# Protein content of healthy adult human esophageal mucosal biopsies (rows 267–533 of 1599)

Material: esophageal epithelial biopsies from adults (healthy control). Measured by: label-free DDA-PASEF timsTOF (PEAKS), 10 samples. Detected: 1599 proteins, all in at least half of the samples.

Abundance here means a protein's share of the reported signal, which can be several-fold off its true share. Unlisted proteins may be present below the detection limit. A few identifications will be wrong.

rank	gene	protein	share (%)	found in
267	PHB2	Prohibitin-2	0.066	10/10
268	EEF1D	Elongation factor 1-delta	0.066	10/10
269	COL14A1	Collagen alpha-1(XIV) chain	0.066	10/10
270	EEA1	Early endosome antigen 1	0.066	10/10
271	EFTUD2	116 kDa U5 small nuclear ribonucleoprotein component	0.065	10/10
272	DSTN	Destrin	0.065	10/10
273	SQOR	Sulfide:quinone oxidoreductase, mitochondrial	0.065	10/10
274	RAB7A	Ras-related protein Rab-7a	0.065	10/10
275	UQCRC2	Cytochrome b-c1 complex subunit 2, mitochondrial	0.064	10/10
276	CLIC1	Chloride intracellular channel protein 1	0.064	10/10
277	COPB2	Coatomer subunit beta'	0.064	10/10
278	CTNNB1	Catenin beta-1	0.064	10/10
279	RPL4	Large ribosomal subunit protein uL4	0.064	10/10
280	RPS2	Small ribosomal subunit protein uS5	0.064	10/10
281	TTLL12	Tubulin--tyrosine ligase-like protein 12	0.063	10/10
282	YWHAB	14-3-3 protein beta/alpha	0.063	10/10
283	RAN	GTP-binding nuclear protein Ran	0.063	10/10
284	TAGLN	Transgelin	0.063	10/10
285	SCIN	Scinderin	0.063	10/10
286	SNX1	Sorting nexin-1	0.062	10/10
287	ATP1A1	Sodium/potassium-transporting ATPase subunit alpha-1	0.062	10/10
288	RPL13	Large ribosomal subunit protein eL13	0.062	10/10
289	PSMD12	26S proteasome non-ATPase regulatory subunit 12	0.062	10/10
290	RAB14	Ras-related protein Rab-14	0.062	10/10
291	TUFM	Elongation factor Tu, mitochondrial	0.062	10/10
292	CSE1L	Exportin-2	0.062	10/10
293	CFH	Complement factor H	0.061	10/10
294	AKR1A1	Aldo-keto reductase family 1 member A1	0.061	10/10
295	ALDH2	Aldehyde dehydrogenase, mitochondrial	0.061	10/10
296	ANXA4	Annexin A4	0.061	10/10
297	NAPA	Alpha-soluble NSF attachment protein	0.061	10/10
298	GTF2I	General transcription factor II-I	0.061	10/10
299	ALOX15	Polyunsaturated fatty acid lipoxygenase ALOX15	0.06	10/10
300	ENDOU	Uridylate-specific endoribonuclease	0.06	10/10
301	DOCK3	Dedicator of cytokinesis protein 3	0.06	10/10
302	C4B	Complement C4-B	0.06	10/10
303	SFPQ	Splicing factor, proline- and glutamine-rich	0.06	10/10
304	DES	Desmin	0.06	10/10
305	PGM2	Phosphopentomutase	0.06	10/10
306	RPL12	Large ribosomal subunit protein uL11	0.059	10/10
307	CES2	Cocaine esterase	0.059	10/10
308	PPP2R1A	Serine/threonine-protein phosphatase 2A 65 kDa regulatory subunit A alpha isoform	0.059	10/10
309	FBN1	Fibrillin-1	0.059	10/10
310	ANXA5	Annexin A5	0.059	10/10
311	LAP3	Cytosol aminopeptidase	0.058	10/10
312	S100A16	Protein S100-A16	0.058	10/10
313	LMO7	LIM domain only protein 7	0.058	10/10
314	SET	Protein SET	0.058	10/10
315	BLTP3A	Bridge-like lipid transfer protein family member 3A	0.058	10/10
316	CALR	Calreticulin	0.058	10/10
317	TPR	Nucleoprotein TPR	0.058	10/10
318	PEBP1	Phosphatidylethanolamine-binding protein 1	0.057	10/10
319	SERPINB6	Serpin B6	0.057	10/10
320	GANAB	Neutral alpha-glucosidase AB	0.057	10/10
321	BBS9	Protein PTHB1	0.057	10/10
322	RPL23A	Large ribosomal subunit protein uL23	0.057	10/10
323	GPD2	Glycerol-3-phosphate dehydrogenase, mitochondrial	0.057	10/10
324	WDR1	WD repeat-containing protein 1	0.056	10/10
325	FGG	Fibrinogen gamma chain	0.056	10/10
326	CDH1	Cadherin-1	0.056	10/10
327	PA2G4	Proliferation-associated protein 2G4	0.056	10/10
328	EPS8L2	Epidermal growth factor receptor kinase substrate 8-like protein 2	0.056	10/10
329	MAP4	Microtubule-associated protein 4	0.056	10/10
330	CAST	Calpastatin	0.056	10/10
331	CCT5	T-complex protein 1 subunit epsilon	0.056	10/10
332	CKMT1A	Creatine kinase U-type, mitochondrial	0.056	10/10
333	RPS4X	Small ribosomal subunit protein eS4, X isoform	0.056	10/10
334	AACS	Acetoacetyl-CoA synthetase	0.056	8/10
335	SNRNP200	U5 small nuclear ribonucleoprotein 200 kDa helicase	0.055	10/10
336	IFI16	Gamma-interferon-inducible protein 16	0.055	10/10
337	HPX	Hemopexin	0.055	10/10
338	CES1	Liver carboxylesterase 1	0.055	10/10
339	CLIC3	Chloride intracellular channel protein 3	0.055	10/10
340	SLC25A5	ADP/ATP translocase 2	0.055	10/10
341	CKAP4	Cytoskeleton-associated protein 4	0.055	10/10
342	HSPA4L	Heat shock 70 kDa protein 4L	0.055	10/10
343	KIF5B	Kinesin-1 heavy chain	0.055	10/10
344	GLUD1	Glutamate dehydrogenase 1, mitochondrial	0.054	10/10
345	DNAJB1	DnaJ homolog subfamily B member 1	0.054	10/10
346	PTPRC	Receptor-type tyrosine-protein phosphatase C	0.054	10/10
347	SRPRB	Signal recognition particle receptor subunit beta	0.054	10/10
348	TMPRSS11B	Transmembrane protease serine 11B	0.054	10/10
349	PCBP1	Poly(rC)-binding protein 1	0.053	10/10
350	LARS1	Leucine--tRNA ligase, cytoplasmic	0.053	10/10
351	PCYOX1	Prenylcysteine oxidase 1	0.053	10/10
352	AKR1B10	Aldo-keto reductase family 1 member B10	0.053	10/10
353	HYOU1	Hypoxia up-regulated protein 1	0.053	10/10
354	CLUH	Clustered mitochondria protein homolog	0.053	10/10
355	CBR1	Carbonyl reductase [NADPH] 1	0.053	10/10
356	ATIC	Bifunctional purine biosynthesis protein ATIC	0.053	10/10
357	EIF3B	Eukaryotic translation initiation factor 3 subunit B	0.053	10/10
358	CAPZB	F-actin-capping protein subunit beta	0.053	10/10
359	EIF3A	Eukaryotic translation initiation factor 3 subunit A	0.052	10/10
360	LAMA5	Laminin subunit alpha-5	0.052	10/10
361	DARS1	Aspartate--tRNA ligase, cytoplasmic	0.052	10/10
362	SRRM2	Serine/arginine repetitive matrix protein 2	0.052	10/10
363	FAM83H	Protein FAM83H	0.052	10/10
364	SERPINB4	Serpin B4	0.052	10/10
365	C1QBP	Complement component 1 Q subcomponent-binding protein, mitochondrial	0.052	10/10
366	PLIN3	Perilipin-3	0.052	10/10
367	ABL1	Tyrosine-protein kinase ABL1	0.051	10/10
368	DSC3	Desmocollin-3	0.051	10/10
369	HADHB	Trifunctional enzyme subunit beta, mitochondrial	0.051	10/10
370	STAT1	Signal transducer and activator of transcription 1-alpha/beta	0.051	10/10
371	RPL7	Large ribosomal subunit protein uL30	0.051	10/10
372	RPL23	Large ribosomal subunit protein uL14	0.051	10/10
373	HNRNPF	Heterogeneous nuclear ribonucleoprotein F	0.051	10/10
374	SAMHD1	Deoxynucleoside triphosphate triphosphohydrolase SAMHD1	0.05	10/10
375	ATP2A2	Sarcoplasmic/endoplasmic reticulum calcium ATPase 2	0.05	10/10
376	RPS3A	Small ribosomal subunit protein eS1	0.05	10/10
377	LGALS3BP	Galectin-3-binding protein	0.05	10/10
378	RNPEP	Aminopeptidase B	0.05	10/10
379	NUMA1	Nuclear mitotic apparatus protein 1	0.05	10/10
380	TUBB	Tubulin beta chain	0.049	10/10
381	COPB1	Coatomer subunit beta	0.049	10/10
382	NDRG1	Protein NDRG1	0.049	10/10
383	PSMD13	26S proteasome non-ATPase regulatory subunit 13	0.049	10/10
384	CSNK1A1	Casein kinase I isoform alpha	0.049	10/10
385	CNN1	Calponin-1	0.049	10/10
386	KRT2	Keratin, type II cytoskeletal 2 epidermal	0.049	10/10
387	HNRNPUL2	Heterogeneous nuclear ribonucleoprotein U-like protein 2	0.049	10/10
388	RPS14	Small ribosomal subunit protein uS11	0.049	10/10
389	ALDH3A2	Aldehyde dehydrogenase family 3 member A2	0.048	10/10
390	NARS1	Asparagine--tRNA ligase, cytoplasmic	0.048	10/10
391	RUVBL2	RuvB-like 2	0.048	10/10
392	RPL32	Large ribosomal subunit protein eL32	0.048	10/10
393	EIF2S2	Eukaryotic translation initiation factor 2 subunit 2	0.048	10/10
394	EEF1B2	Elongation factor 1-beta	0.048	10/10
395	VAT1	Synaptic vesicle membrane protein VAT-1 homolog	0.048	10/10
396	KPNB1	Importin subunit beta-1	0.048	10/10
397	ERP44	Endoplasmic reticulum resident protein 44	0.048	10/10
398	AMY1A	Alpha-amylase 1	0.048	10/10
399	ECH1	Delta(3,5)-Delta(2,4)-dienoyl-CoA isomerase, mitochondrial	0.047	10/10
400	NPM1	Nucleophosmin	0.047	10/10
401	NSF	Vesicle-fusing ATPase	0.047	10/10
402	HSPA2	Heat shock-related 70 kDa protein 2	0.047	10/10
403	FSCN1	Fascin	0.047	10/10
404	RPN1	Dolichyl-diphosphooligosaccharide--protein glycosyltransferase subunit 1	0.047	10/10
405	S100A10	Protein S100-A10	0.047	10/10
406	SUCLG2	Succinate--CoA ligase [GDP-forming] subunit beta, mitochondrial	0.047	10/10
407	MDH1	Malate dehydrogenase, cytoplasmic	0.046	10/10
408	RPS25	Small ribosomal subunit protein eS25	0.046	10/10
409	ACLY	ATP-citrate synthase	0.046	10/10
410	RPL10A	Large ribosomal subunit protein uL1	0.046	10/10
411	PSMD11	26S proteasome non-ATPase regulatory subunit 11	0.046	10/10
412	UGDH	UDP-glucose 6-dehydrogenase	0.046	10/10
413	PRKCSH	Glucosidase 2 subunit beta	0.046	10/10
414	RPL7A	Large ribosomal subunit protein eL8	0.046	10/10
415	PGM1	Phosphoglucomutase-1	0.046	10/10
416	GOT2	Aspartate aminotransferase, mitochondrial	0.046	10/10
417	CAPN2	Calpain-2 catalytic subunit	0.045	10/10
418	HMGCS1	Hydroxymethylglutaryl-CoA synthase, cytoplasmic	0.045	10/10
419	DST	Dystonin	0.045	10/10
420	PHGDH	D-3-phosphoglycerate dehydrogenase	0.045	10/10
421	RTCB	RNA-splicing ligase RtcB homolog	0.045	10/10
422	DBNL	Drebrin-like protein	0.045	10/10
423	WARS1	Tryptophan--tRNA ligase, cytoplasmic	0.044	10/10
424	RPL27A	Large ribosomal subunit protein uL15	0.044	10/10
425	TMOD3	Tropomodulin-3	0.044	10/10
426	EPRS1	Bifunctional glutamate/proline--tRNA ligase	0.044	10/10
427	SULT2B1	Sulfotransferase 2B1	0.043	10/10
428	COL6A1	Collagen alpha-1(VI) chain	0.043	10/10
429	TACSTD2	Tumor-associated calcium signal transducer 2	0.043	10/10
430	TTN	Titin	0.043	10/10
431	CS	Citrate synthase, mitochondrial	0.043	10/10
432	ALDOC	Fructose-bisphosphate aldolase C	0.043	10/10
433	KRT75	Keratin, type II cytoskeletal 75	0.042	10/10
434	PDHA1	Pyruvate dehydrogenase E1 component subunit alpha, somatic form, mitochondrial	0.042	10/10
435	EIF2S1	Eukaryotic translation initiation factor 2 subunit 1	0.042	10/10
436	RPS12	Small ribosomal subunit protein eS12	0.042	10/10
437	TRIM16	Tripartite motif-containing protein 16	0.042	10/10
438	MAB21L4	Protein mab-21-like 4	0.042	10/10
439	MAT2A	S-adenosylmethionine synthase isoform type-2	0.042	10/10
440	COPA	Coatomer subunit alpha	0.042	10/10
441	PITPNB	Phosphatidylinositol transfer protein beta isoform	0.042	10/10
442	PSMC3	26S proteasome regulatory subunit 6A	0.042	10/10
443	PTPN1	Tyrosine-protein phosphatase non-receptor type 1	0.041	10/10
444	RAD9B	Cell cycle checkpoint control protein RAD9B	0.041	10/10
445	LETM1	Mitochondrial proton/calcium exchanger protein	0.041	10/10
446	ALDH1A1	Aldehyde dehydrogenase 1A1	0.041	10/10
447	DDX1	ATP-dependent RNA helicase DDX1	0.041	10/10
448	EIF4G1	Eukaryotic translation initiation factor 4 gamma 1	0.041	10/10
449	VSNL1	Visinin-like protein 1	0.041	10/10
450	NDUFS2	NADH dehydrogenase [ubiquinone] iron-sulfur protein 2, mitochondrial	0.041	10/10
451	KRT18	Keratin, type I cytoskeletal 18	0.041	10/10
452	ACOX1	Peroxisomal acyl-coenzyme A oxidase 1	0.041	10/10
453	PSMC5	26S proteasome regulatory subunit 8	0.041	10/10
454	SEPTIN7	Septin-7	0.04	10/10
455	RHCG	Ammonium transporter Rh type C	0.04	10/10
456	RARS1	Arginine--tRNA ligase, cytoplasmic	0.04	10/10
457	AK2	Adenylate kinase 2, mitochondrial	0.04	10/10
458	RBM14	RNA-binding protein 14	0.04	10/10
459	RPS19	Small ribosomal subunit protein eS19	0.04	10/10
460	SERPINA3	Alpha-1-antichymotrypsin	0.04	10/10
461	HNRNPD	Heterogeneous nuclear ribonucleoprotein D0	0.04	10/10
462	TXNDC5	Thioredoxin domain-containing protein 5	0.04	10/10
463	ADK	Adenosine kinase	0.04	10/10
464	PHB1	Prohibitin 1	0.04	10/10
465	DDX5	Probable ATP-dependent RNA helicase DDX5	0.04	10/10
466	TUBA4A	Tubulin alpha-4A chain	0.039	10/10
467	ITIH2	Inter-alpha-trypsin inhibitor heavy chain H2	0.039	10/10
468	AARS1	Alanine--tRNA ligase, cytoplasmic	0.039	10/10
469	FGA	Fibrinogen alpha chain	0.039	10/10
470	TRAP1	Heat shock protein 75 kDa, mitochondrial	0.039	10/10
471	ARPC4	Actin-related protein 2/3 complex subunit 4	0.039	10/10
472	CAPRIN1	Caprin-1	0.039	10/10
473	CTTN	Src substrate cortactin	0.039	10/10
474	USO1	General vesicular transport factor p115	0.039	10/10
475	CAPNS1	Calpain small subunit 1	0.039	10/10
476	PAICS	Bifunctional phosphoribosylaminoimidazole carboxylase/phosphoribosylaminoimidazole succinocarboxamide synthetase	0.039	10/10
477	ATP6V1A	V-type proton ATPase catalytic subunit A	0.039	10/10
478	KRT86	Keratin, type II cuticular Hb6	0.038	10/10
479	ITIH4	Inter-alpha-trypsin inhibitor heavy chain H4	0.038	10/10
480	PPP1R12A	Protein phosphatase 1 regulatory subunit 12A	0.038	10/10
481	PAFAH1B1	Platelet-activating factor acetylhydrolase IB subunit beta	0.038	10/10
482	NUCB2	Nucleobindin-2	0.038	10/10
483	OLA1	Obg-like ATPase 1	0.038	10/10
484	FARSB	Phenylalanine--tRNA ligase beta subunit	0.038	10/10
485	EPHX1	Epoxide hydrolase 1	0.038	10/10
486	PSMD2	26S proteasome non-ATPase regulatory subunit 2	0.037	10/10
487	SH3GL1	Endophilin-A2	0.037	10/10
488	PSMA6	Proteasome subunit alpha type-6	0.037	10/10
489	ST13	Hsc70-interacting protein	0.037	10/10
490	LYPD3	Ly6/PLAUR domain-containing protein 3	0.037	10/10
491	ARPC1A	Actin-related protein 2/3 complex subunit 1A	0.037	10/10
492	KTN1	Kinectin	0.037	10/10
493	IGHM	Immunoglobulin heavy constant mu	0.037	10/10
494	SARS1	Serine--tRNA ligase, cytoplasmic	0.037	10/10
495	OSTF1	Osteoclast-stimulating factor 1	0.036	10/10
496	RPS16	Small ribosomal subunit protein uS9	0.036	10/10
497	IGHA1	Immunoglobulin heavy constant alpha 1	0.036	10/10
498	PLXNB2	Plexin-B2	0.036	10/10
499	ALDH7A1	Alpha-aminoadipic semialdehyde dehydrogenase	0.036	10/10
500	TNXB	Tenascin-X	0.036	10/10
501	RPL22	Large ribosomal subunit protein eL22	0.036	10/10
502	GSTM3	Glutathione S-transferase Mu 3	0.036	10/10
503	RPL11	Large ribosomal subunit protein uL5	0.036	10/10
504	ABCF1	ATP-binding cassette sub-family F member 1	0.036	10/10
505	SERBP1	SERPINE1 mRNA-binding protein 1	0.036	10/10
506	HDLBP	Vigilin	0.035	10/10
507	TYMP	Thymidine phosphorylase	0.035	10/10
508	CAND1	Cullin-associated NEDD8-dissociated protein 1	0.035	10/10
509	CAPG	Macrophage-capping protein	0.035	10/10
510	VPS35	Vacuolar protein sorting-associated protein 35	0.035	10/10
511	IMMT	MICOS complex subunit MIC60	0.035	10/10
512	RPL18	Large ribosomal subunit protein eL18	0.035	10/10
513	PFKP	ATP-dependent 6-phosphofructokinase, platelet type	0.035	10/10
514	KRT80	Keratin, type II cytoskeletal 80	0.035	10/10
515	PADI1	Protein-arginine deiminase type-1	0.035	10/10
516	RPS10	Small ribosomal subunit protein eS10	0.035	10/10
517	RANGAP1	Ran GTPase-activating protein 1	0.035	10/10
518	VPS26A	Vacuolar protein sorting-associated protein 26A	0.035	10/10
519	CD9	CD9 antigen	0.035	10/10
520	CAPZA1	F-actin-capping protein subunit alpha-1	0.035	10/10
521	DDOST	Dolichyl-diphosphooligosaccharide--protein glycosyltransferase 48 kDa subunit	0.035	10/10
522	RPL36	Large ribosomal subunit protein eL36	0.034	10/10
523	DLST	Dihydrolipoyllysine-residue succinyltransferase component of 2-oxoglutarate dehydrogenase complex, mitochondrial	0.034	10/10
524	NHERF1	Na(+)/H(+) exchange regulatory cofactor NHE-RF1	0.034	10/10
525	CLU	Clusterin	0.034	10/10
526	RPL17	Large ribosomal subunit protein uL22	0.034	10/10
527	VSIG10L	V-set and immunoglobulin domain-containing protein 10-like	0.034	10/10
528	TJP1	Tight junction protein 1	0.034	10/10
529	IARS1	Isoleucine--tRNA ligase, cytoplasmic	0.034	10/10
530	DSG1	Desmoglein-1	0.034	10/10
531	DHX9	ATP-dependent RNA helicase A	0.034	10/10
532	TOM1	Target of Myb1 membrane trafficking protein	0.034	10/10
533	UQCRC1	Cytochrome b-c1 complex subunit 1, mitochondrial	0.034	10/10